## LOC107051391 (Fission, mitochondrial 1) in Gallus gallus

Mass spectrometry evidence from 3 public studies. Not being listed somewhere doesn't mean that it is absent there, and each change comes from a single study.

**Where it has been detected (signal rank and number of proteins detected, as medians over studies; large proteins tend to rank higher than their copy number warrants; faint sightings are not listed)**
  brain [#1700 of 6300 (1 study)]
  liver [#2000 of 5300 (1 study)]
  DT40 cells [#2100 of 4100 (1 study)]